cyn-15, CYclophyliN, Caenorhabditis elegans

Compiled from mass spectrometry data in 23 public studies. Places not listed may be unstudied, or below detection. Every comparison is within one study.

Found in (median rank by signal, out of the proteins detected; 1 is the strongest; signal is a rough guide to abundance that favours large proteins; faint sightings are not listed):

  embryo; #720 of 1900 (1 study)
  young adult; #1600 of 5200 (2 studies, 1400 to 1800)
  whole animal; #1500 of 4700 (4 studies, 1400 to 1700)
  whole body; #2000 of 5100 (5 studies, 990 to 2200)
  whole organism; #2000 of 4100 (6 studies, 1500 to 2300)
  dauer larva; #1900 of 3100 (1 study)
  larva; #2000 of 3300 (1 study)

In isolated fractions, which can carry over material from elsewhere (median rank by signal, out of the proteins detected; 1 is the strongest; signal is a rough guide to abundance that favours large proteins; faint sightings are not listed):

  whole-animal lysate, soluble fraction; #1100 of 4000 (1 study)

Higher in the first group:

  single whole adult Caenorhabditis elegans worms | adult day 10 vs adult day 1 | 1.5-fold (n=10)

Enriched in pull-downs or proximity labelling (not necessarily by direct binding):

  streptavidin pull-downs from whole-worm lysates of Caenorhabditis elegans | SUTU-7::TurboID pull-down vs rab-3 promoter TurboID control pull-down | quantified only in SUTU-7 TurboID (n=3)

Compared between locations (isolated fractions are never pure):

  Caenorhabditis elegans | gonad vs intestine, tissue pooled from five worms | 6.1-fold higher (n=4)